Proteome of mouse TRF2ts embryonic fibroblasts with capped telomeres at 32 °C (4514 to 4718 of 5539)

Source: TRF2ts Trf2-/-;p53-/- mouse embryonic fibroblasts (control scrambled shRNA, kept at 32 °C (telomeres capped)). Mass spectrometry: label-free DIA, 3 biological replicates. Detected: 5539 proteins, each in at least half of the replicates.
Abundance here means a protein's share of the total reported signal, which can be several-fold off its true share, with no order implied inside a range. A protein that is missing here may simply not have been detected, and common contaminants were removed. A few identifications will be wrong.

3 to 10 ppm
• Aff4
• Alg13
• Amd2/Amd1
• Ankrd40
• Ano10
• Ap3m1
• Arap1
• Arhgef12
• Arid5b
• Atp2c1
• Atp7a
• Atpaf1
• Atrn
• Bckdha
• Becn1
• Blm
• Bloc1s2
• Bnip1
• Brap
• Capn6
• Cbx2
• Cdan1
• Cdc42bpa
• Cdh13
• Cdk19/Cdk8
• Cep152
• Cep41
• Cep68
• Chm
• Cir1
• Cmip
• Cog3
• Csf1
• Ctnnbip1
• Custos
• Cwc25
• Daxx
• Dnaja4
• Dus2
• Edrf1
• Eif4e2
• Exoc2
• Exoc5
• Exog
• Fam193b
• Fbxo5
• Fdft1
• Fgfr1op2
• Fra10ac1
• Fyttd1
• Ggnbp2
• Gmppa
• Gmpr2
• Gpr107
• Gtf2h2
• Gusb
• Hdac4
• Hemk2
• Hpdl
• Hycc1
• Ice1
• Ifngr1
• Imp3
• Inf2
• Ino80b
• Ipo11
• Iqce
• Iqsec1
• Irf2bpl
• Itprid2
• Jade1
• Jagn1
• Kansl2
• Kdm3a
• Kdm6a
• Kif14
• Kif1c
• Kifbp
• Lemd2
• Llgl2
• Lmbrd2
• Lrrc57
• Lrrc8a
• Ltn1
• Map3k2
• Map3k3
• Mapk8ip3
• Med12
• Med23
• Med26
• Med9
• Mid1ip1
• Mink1
• Mios
• Mlst8
• Mon2
• Mrpl49
• Msi2
• Mtg1
• Mtnap1
• Mtor
• Mycbp2
• Nadk
• Ncoa6
• Ndfip2
• Nek8
• Nfatc3
• Nfkb1
• Nfrkb
• Ngef
• Nisch
• Nopchap1
• Nras
• Nrbf2
• Os9
• Pam
• Pard6g
• Parvb
• Pcdh18
• Pdcd2l
• Pde6d
• Pdp1
• Pik3c2a
• Plcl2
• Pole
• Polr3d
• Ppp2r2c
• Prdm10
• Prnp
• Prpf39
• Prr12
• Rai1
• Rbsn
• Rdh13
• Recql4
• Reep3
• Relb
• Rnaset2a/Rnaset2b
• Rnf130
• Rnf6
• Rpusd3
• Rrn3
• Runx1
• Sacs
• Senp7
• Sgf29
• Sh3bp5l
• Sil1
• Simc1
• Sin3b
• Slc25a20
• Smap1
• Smarcad1
• Snapc4
• Snrnp27
• Steap2
• Stim1
• Stk10
• Stk35
• Ston1
• Tab1
• Tab2
• Taf6l
• Tatdn3
• Terf1
• Tgs1
• Thada
• Tnfaip2
• Tnfaip8
• Tns2
• Topors
• Tor2a
• Trim3
• Trip4
• Trpm7
• Tspan31
• Ttc14
• Ttc23
• Tubgcp3
• Tusc3
• Ube2e3
• Ube2j1
• Ufsp2
• Ung
• Unk
• Usp24
• Virma
• Vmp1
• Vps33b
• Vps51
• Vps72
• Wdr45b
• Wipf2
• Xpo6
• Yeats4
• Zcchc17
• Zfx
• Zfyve16
• Zmat3
• Zmynd11
• Zmynd19
• Znf143
• Znf22
• Znf592
• Zrsr2-ps1